**Protein abundance in untreated human U251 glioblastoma cells (rows 1–226 of 5428)**

U251 is a widely used human glioblastoma cell line grown in serum-containing medium. Whole-cell lysates of untreated cells were digested and measured by label-free mass spectrometry, and the proteins are ranked by estimated abundance.

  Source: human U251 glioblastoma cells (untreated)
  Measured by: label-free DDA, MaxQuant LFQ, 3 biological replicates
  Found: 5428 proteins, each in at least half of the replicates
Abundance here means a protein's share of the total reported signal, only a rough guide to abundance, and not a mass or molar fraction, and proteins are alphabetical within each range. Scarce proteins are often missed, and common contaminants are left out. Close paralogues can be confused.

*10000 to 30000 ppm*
{"gene": "ACTG1", "name": "Actin, cytoplasmic 2"}
{"gene": "ACTN4", "name": "Alpha-actinin-4"}
{"gene": "EEF1A1/EEF1A1P5", "name": "Elongation factor 1-alpha 1"}
{"gene": "FLNA", "name": "Filamin-A"}
{"gene": "MYH9", "name": "Myosin-9"}
{"gene": "PKM", "name": "Pyruvate kinase PKM"}
{"gene": "VIM", "name": "Vimentin"}

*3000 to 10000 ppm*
{"symbol": "AHNAK", "protein": "Neuroblast differentiation-associated protein AHNAK"}
{"symbol": "ALDOA", "protein": "Fructose-bisphosphate aldolase A"}
{"symbol": "ANXA1", "protein": "Annexin A1"}
{"symbol": "ANXA2/ANXA2P2", "protein": "Annexin A2"}
{"symbol": "CALR", "protein": "Calreticulin"}
{"symbol": "CLTC", "protein": "Clathrin heavy chain 1"}
{"symbol": "CTSD", "protein": "Cathepsin D"}
{"symbol": "DYNC1H1", "protein": "Cytoplasmic dynein 1 heavy chain 1"}
{"symbol": "EEF2", "protein": "Elongation factor 2"}
{"symbol": "EIF4A1", "protein": "Eukaryotic initiation factor 4A-I"}
{"symbol": "ENO1", "protein": "Alpha-enolase"}
{"symbol": "FASN", "protein": "Fatty acid synthase"}
{"symbol": "FLNB", "protein": "Filamin-B"}
{"symbol": "GAPDH", "protein": "Glyceraldehyde-3-phosphate dehydrogenase"}
{"symbol": "GFAP", "protein": "Glial fibrillary acidic protein"}
{"symbol": "H2AC6/H2AC25/H2AC4", "protein": "Histone H2A type 1-C"}
{"symbol": "H2BC14/H2BC15/H2BC9/…", "protein": "Histone H2B type 1-M"}
{"symbol": "H4C1", "protein": "Histone H4"}
{"symbol": "HSP90AA1", "protein": "Heat shock protein HSP 90-alpha"}
{"symbol": "HSP90AB1", "protein": "Heat shock protein HSP 90-beta"}
{"symbol": "HSPA5", "protein": "Endoplasmic reticulum chaperone BiP"}
{"symbol": "HSPA8", "protein": "Heat shock cognate 71 kDa protein"}
{"symbol": "HSPD1", "protein": "60 kDa heat shock protein, mitochondrial"}
{"symbol": "IQGAP1", "protein": "Ras GTPase-activating-like protein IQGAP1"}
{"symbol": "KPNB1", "protein": "Importin subunit beta-1"}
{"symbol": "MAP1B", "protein": "Microtubule-associated protein 1B"}
{"symbol": "MSN", "protein": "Moesin"}
{"symbol": "P4HB", "protein": "Protein disulfide-isomerase"}
{"symbol": "PGK1", "protein": "Phosphoglycerate kinase 1"}
{"symbol": "PLEC", "protein": "Plectin"}
{"symbol": "PPIA", "protein": "Peptidyl-prolyl cis-trans isomerase A"}
{"symbol": "PRDX1", "protein": "Peroxiredoxin-1"}
{"symbol": "S100A6", "protein": "Protein S100-A6"}
{"symbol": "TKT", "protein": "Transketolase"}
{"symbol": "TLN1", "protein": "Talin-1"}
{"symbol": "TPI1", "protein": "Triosephosphate isomerase"}
{"symbol": "TUBA1B", "protein": "Tubulin alpha-1B chain"}
{"symbol": "TUBB", "protein": "Tubulin beta chain"}
{"symbol": "TUBB4B", "protein": "Tubulin beta-4B chain"}
{"symbol": "VCP", "protein": "Transitional endoplasmic reticulum ATPase"}
{"symbol": "YWHAE", "protein": "14-3-3 protein epsilon"}

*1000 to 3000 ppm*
{"gene": "AARS1", "protein name": "Alanine--tRNA ligase, cytoplasmic"}
{"gene": "ACLY", "protein name": "ATP-citrate synthase"}
{"gene": "ACTN1", "protein name": "Alpha-actinin-1"}
{"gene": "ACTR3", "protein name": "Actin-related protein 3"}
{"gene": "AKR1B1", "protein name": "Aldo-keto reductase family 1 member B1"}
{"gene": "ANXA5", "protein name": "Annexin A5"}
{"gene": "ATP1A1", "protein name": "Sodium/potassium-transporting ATPase subunit alpha-1"}
{"gene": "ATP5F1A", "protein name": "ATP synthase F(1) complex subunit alpha, mitochondrial"}
{"gene": "ATP5F1B", "protein name": "ATP synthase F(1) complex subunit beta, mitochondrial"}
{"gene": "CALD1", "protein name": "Caldesmon"}
{"gene": "CALM3/CALM2/CALM1", "protein name": "Calmodulin-3"}
{"gene": "CALU", "protein name": "Calumenin"}
{"gene": "CANX", "protein name": "Calnexin"}
{"gene": "CAP1", "protein name": "Adenylyl cyclase-associated protein 1"}
{"gene": "CAPS", "protein name": "Calcyphosin"}
{"gene": "CCT2", "protein name": "T-complex protein 1 subunit beta"}
{"gene": "CCT3", "protein name": "T-complex protein 1 subunit gamma"}
{"gene": "CCT4", "protein name": "T-complex protein 1 subunit delta"}
{"gene": "CCT5", "protein name": "T-complex protein 1 subunit epsilon"}
{"gene": "CCT6A", "protein name": "T-complex protein 1 subunit zeta"}
{"gene": "CCT7", "protein name": "T-complex protein 1 subunit eta"}
{"gene": "CCT8", "protein name": "T-complex protein 1 subunit theta"}
{"gene": "CFL1", "protein name": "Cofilin-1"}
{"gene": "CKAP4", "protein name": "Cytoskeleton-associated protein 4"}
{"gene": "CLIC1", "protein name": "Chloride intracellular channel protein 1"}
{"gene": "CNN3", "protein name": "Calponin-3"}
{"gene": "CSE1L", "protein name": "Exportin-2"}
{"gene": "DHX9", "protein name": "ATP-dependent RNA helicase A"}
{"gene": "EEF1D", "protein name": "Elongation factor 1-delta"}
{"gene": "EEF1G", "protein name": "Elongation factor 1-gamma"}
{"gene": "EFTUD2", "protein name": "116 kDa U5 small nuclear ribonucleoprotein component"}
{"gene": "EIF3A", "protein name": "Eukaryotic translation initiation factor 3 subunit A"}
{"gene": "EIF4G1", "protein name": "Eukaryotic translation initiation factor 4 gamma 1"}
{"gene": "EIF5A/EIF5AL1", "protein name": "Eukaryotic translation initiation factor 5A-1"}
{"gene": "EZR", "protein name": "Ezrin"}
{"gene": "G6PD", "protein name": "Glucose-6-phosphate 1-dehydrogenase"}
{"gene": "GANAB", "protein name": "Neutral alpha-glucosidase AB"}
{"gene": "GDI2", "protein name": "Rab GDP dissociation inhibitor beta"}
{"gene": "GOT2", "protein name": "Aspartate aminotransferase, mitochondrial"}
{"gene": "GPD2", "protein name": "Glycerol-3-phosphate dehydrogenase, mitochondrial"}
{"gene": "GPI", "protein name": "Glucose-6-phosphate isomerase"}
{"gene": "GSN", "protein name": "Gelsolin"}
{"gene": "GSTP1", "protein name": "Glutathione S-transferase P"}
{"gene": "H3C1/H3-4/H3-5", "protein name": "Histone H3.1"}
{"gene": "HK1", "protein name": "Hexokinase-1"}
{"gene": "HLA-A", "protein name": "HLA class I histocompatibility antigen, A alpha chain"}
{"gene": "HNRNPA1/HNRNPA1L3", "protein name": "Heterogeneous nuclear ribonucleoprotein A1"}
{"gene": "HNRNPA2B1", "protein name": "Heterogeneous nuclear ribonucleoproteins A2/B1"}
{"gene": "HNRNPC", "protein name": "Heterogeneous nuclear ribonucleoproteins C1/C2"}
{"gene": "HNRNPK", "protein name": "Heterogeneous nuclear ribonucleoprotein K"}
{"gene": "HNRNPM", "protein name": "Heterogeneous nuclear ribonucleoprotein M"}
{"gene": "HNRNPU", "protein name": "Heterogeneous nuclear ribonucleoprotein U"}
{"gene": "HSP90B1", "protein name": "Endoplasmin"}
{"gene": "HSPA1B/HSPA1A", "protein name": "Heat shock 70 kDa protein 1B"}
{"gene": "HSPA9", "protein name": "Stress-70 protein, mitochondrial"}
{"gene": "HSPB1", "protein name": "Heat shock protein beta-1"}
{"gene": "HSPH1", "protein name": "Heat shock protein 105 kDa"}
{"gene": "ILF3", "protein name": "Interleukin enhancer-binding factor 3"}
{"gene": "LDHB", "protein name": "L-lactate dehydrogenase B chain"}
{"gene": "LGALS1", "protein name": "Galectin-1"}
{"gene": "LMNA", "protein name": "Prelamin-A/C"}
{"gene": "LRPPRC", "protein name": "Leucine-rich PPR motif-containing protein, mitochondrial"}
{"gene": "LRRC59", "protein name": "Leucine-rich repeat-containing protein 59"}
{"gene": "MDH2", "protein name": "Malate dehydrogenase, mitochondrial"}
{"gene": "MTHFD1", "protein name": "C-1-tetrahydrofolate synthase, cytoplasmic"}
{"gene": "MYL6", "protein name": "Myosin light polypeptide 6"}
{"gene": "MYOF", "protein name": "Myoferlin"}
{"gene": "NCL", "protein name": "Nucleolin"}
{"gene": "NES", "protein name": "Nestin"}
{"gene": "NME2", "protein name": "Nucleoside diphosphate kinase B"}
{"gene": "NPM1", "protein name": "Nucleophosmin"}
{"gene": "PABPC1", "protein name": "Polyadenylate-binding protein 1"}
{"gene": "PAICS", "protein name": "Bifunctional phosphoribosylaminoimidazole carboxylase/phosphoribosylaminoimidazole succinocarboxamide synthetase"}
{"gene": "PARK7", "protein name": "Parkinson disease protein 7"}
{"gene": "PDIA3", "protein name": "Protein disulfide-isomerase A3"}
{"gene": "PDIA4", "protein name": "Protein disulfide-isomerase A4"}
{"gene": "PDIA6", "protein name": "Protein disulfide-isomerase A6"}
{"gene": "PEBP1", "protein name": "Phosphatidylethanolamine-binding protein 1"}
{"gene": "PFKP", "protein name": "ATP-dependent 6-phosphofructokinase, platelet type"}
{"gene": "PFN1", "protein name": "Profilin-1"}
{"gene": "PGAM1", "protein name": "Phosphoglycerate mutase 1"}
{"gene": "PHGDH", "protein name": "D-3-phosphoglycerate dehydrogenase"}
{"gene": "PLS3", "protein name": "Plastin-3"}
{"gene": "PPIB", "protein name": "Peptidyl-prolyl cis-trans isomerase B"}
{"gene": "PPP2R1A", "protein name": "Serine/threonine-protein phosphatase 2A 65 kDa regulatory subunit A alpha isoform"}
{"gene": "PRDX2", "protein name": "Peroxiredoxin-2"}
{"gene": "PRDX6", "protein name": "Peroxiredoxin-6"}
{"gene": "PRKCSH", "protein name": "Glucosidase 2 subunit beta"}
{"gene": "PRKDC", "protein name": "DNA-dependent protein kinase catalytic subunit"}
{"gene": "PRPF8", "protein name": "Pre-mRNA-processing-splicing factor 8"}
{"gene": "PSAP", "protein name": "Prosaposin"}
{"gene": "PSMD2", "protein name": "26S proteasome non-ATPase regulatory subunit 2"}
{"gene": "PTBP1", "protein name": "Polypyrimidine tract-binding protein 1"}
{"gene": "RACK1", "protein name": "Small ribosomal subunit protein RACK1"}
{"gene": "RAN", "protein name": "GTP-binding nuclear protein Ran"}
{"gene": "RPL3", "protein name": "Large ribosomal subunit protein uL3"}
{"gene": "RPL4", "protein name": "Large ribosomal subunit protein uL4"}
{"gene": "RPL6", "protein name": "Large ribosomal subunit protein eL6"}
{"gene": "RPLP0/RPLP0P6", "protein name": "Large ribosomal subunit protein uL10"}
{"gene": "RPN1", "protein name": "Dolichyl-diphosphooligosaccharide--protein glycosyltransferase subunit 1"}
{"gene": "RPS3", "protein name": "Small ribosomal subunit protein uS3"}
{"gene": "RPS3A", "protein name": "Small ribosomal subunit protein eS1"}
{"gene": "RPS4X", "protein name": "Small ribosomal subunit protein eS4, X isoform"}
{"gene": "RPSA", "protein name": "Small ribosomal subunit protein uS2"}
{"gene": "SLC25A5", "protein name": "ADP/ATP translocase 2"}
{"gene": "SND1", "protein name": "Staphylococcal nuclease domain-containing protein 1"}
{"gene": "SNRNP200", "protein name": "U5 small nuclear ribonucleoprotein 200 kDa helicase"}
{"gene": "SPTAN1", "protein name": "Spectrin alpha chain, non-erythrocytic 1"}
{"gene": "SPTBN1", "protein name": "Spectrin beta chain, non-erythrocytic 1"}
{"gene": "STIP1", "protein name": "Stress-induced-phosphoprotein 1"}
{"gene": "TAGLN2", "protein name": "Transgelin-2"}
{"gene": "TCP1", "protein name": "T-complex protein 1 subunit alpha"}
{"gene": "TNC", "protein name": "Tenascin"}
{"gene": "TPM3", "protein name": "Tropomyosin alpha-3 chain"}
{"gene": "TXN", "protein name": "Thioredoxin"}
{"gene": "TXNRD1", "protein name": "Thioredoxin reductase 1, cytoplasmic"}
{"gene": "UBA1", "protein name": "Ubiquitin-like modifier-activating enzyme 1"}
{"gene": "UCHL1", "protein name": "Ubiquitin carboxyl-terminal hydrolase isozyme L1"}
{"gene": "VCL", "protein name": "Vinculin"}
{"gene": "VDAC1", "protein name": "Non-selective voltage-gated ion channel VDAC1"}
{"gene": "WDR1", "protein name": "WD repeat-containing protein 1"}
{"gene": "XRCC5", "protein name": "X-ray repair cross-complementing protein 5"}
{"gene": "XRCC6", "protein name": "X-ray repair cross-complementing protein 6"}
{"gene": "YWHAZ", "protein name": "14-3-3 protein zeta/delta"}

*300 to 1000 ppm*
{"gene": "ACTC1/ACTA1", "protein name": "Actin, alpha cardiac muscle 1"}
{"gene": "C1QBP", "protein name": "Complement component 1 Q subcomponent-binding protein, mitochondrial"}
{"gene": "CAPZB", "protein name": "F-actin-capping protein subunit beta"}
{"gene": "CAVIN1", "protein name": "Caveolae-associated protein 1"}
{"gene": "CD44", "protein name": "CD44 antigen"}
{"gene": "CTNNA1", "protein name": "Catenin alpha-1"}
{"gene": "DDX39B", "protein name": "Spliceosome RNA helicase DDX39B"}
{"gene": "DPYSL3", "protein name": "Dihydropyrimidinase-related protein 3"}
{"gene": "EEF1B2", "protein name": "Elongation factor 1-beta"}
{"gene": "EPRS1", "protein name": "Bifunctional glutamate/proline--tRNA ligase"}
{"gene": "HNRNPA3", "protein name": "Heterogeneous nuclear ribonucleoprotein A3"}
{"gene": "HNRNPD", "protein name": "Heterogeneous nuclear ribonucleoprotein D0"}
{"gene": "HNRNPH1", "protein name": "Heterogeneous nuclear ribonucleoprotein H"}
{"gene": "HNRNPL", "protein name": "Heterogeneous nuclear ribonucleoprotein L"}
{"gene": "HNRNPR", "protein name": "Heterogeneous nuclear ribonucleoprotein R"}
{"gene": "HYOU1", "protein name": "Hypoxia up-regulated protein 1"}
{"gene": "IPO5", "protein name": "Importin-5"}
{"gene": "ITGA3", "protein name": "Integrin alpha-3"}
{"gene": "LAMP2", "protein name": "Lysosome-associated membrane glycoprotein 2"}
{"gene": "LMNB1", "protein name": "Lamin-B1"}
{"gene": "MACF1", "protein name": "Microtubule actin crosslinking factor 1"}
{"gene": "MAP4", "protein name": "Microtubule-associated protein"}
{"gene": "MATR3", "protein name": "Matrin-3"}
{"gene": "MDH1", "protein name": "Malate dehydrogenase, cytoplasmic"}
{"gene": "MYH10", "protein name": "Myosin-10"}
{"gene": "MYL12A/MYL9", "protein name": "Myosin regulatory light chain 12A"}
{"gene": "NONO", "protein name": "Non-POU domain-containing octamer-binding protein"}
{"gene": "NPEPPS", "protein name": "Puromycin-sensitive aminopeptidase"}
{"gene": "OLA1", "protein name": "Obg-like ATPase 1"}
{"gene": "PCBP2", "protein name": "Poly(rC)-binding protein 2"}
{"gene": "PGD", "protein name": "6-phosphogluconate dehydrogenase, decarboxylating"}
{"gene": "PPA1", "protein name": "Inorganic pyrophosphatase"}
{"gene": "PYGB", "protein name": "Glycogen phosphorylase, brain form"}
{"gene": "RCN1", "protein name": "Reticulocalbin-1"}
{"gene": "RPL10A", "protein name": "Large ribosomal subunit protein uL1"}
{"gene": "RPLP1", "protein name": "Large ribosomal subunit protein P1"}
{"gene": "RPLP2", "protein name": "Large ribosomal subunit protein P2"}
{"gene": "RPN2", "protein name": "Dolichyl-diphosphooligosaccharide--protein glycosyltransferase subunit 2"}
{"gene": "RPS19", "protein name": "Small ribosomal subunit protein eS19"}
{"gene": "RPS2", "protein name": "Small ribosomal subunit protein uS5"}
{"gene": "RPS27A", "protein name": "Ubiquitin-ribosomal protein eS31 fusion protein"}
{"gene": "RPS7", "protein name": "Small ribosomal subunit protein eS7"}
{"gene": "RTN4", "protein name": "Reticulon-4"}
{"gene": "S100A11", "protein name": "Protein S100-A11"}
{"gene": "SFPQ", "protein name": "Splicing factor, proline- and glutamine-rich"}
{"gene": "SOD1", "protein name": "Superoxide dismutase [Cu-Zn]"}
{"gene": "SYNCRIP", "protein name": "Heterogeneous nuclear ribonucleoprotein Q"}
{"gene": "TFRC", "protein name": "Transferrin receptor protein 1"}
{"gene": "TPT1", "protein name": "Translationally-controlled tumor protein"}
{"gene": "VARS1", "protein name": "Valine--tRNA ligase"}
{"gene": "VPS35", "protein name": "Vacuolar protein sorting-associated protein 35"}
{"gene": "XPO1", "protein name": "Exportin-1"}
{"gene": "YWHAB", "protein name": "14-3-3 protein beta/alpha"}
{"gene": "YWHAQ", "protein name": "14-3-3 protein theta"}

Cytoskeletal proteins (filamin A, vimentin, actin, non-muscle myosin IIA, alpha-actinin-4) and glycolytic enzymes lead the list. The astrocyte intermediate filament GFAP ranks among the most abundant proteins, in keeping with the glial origin of the line.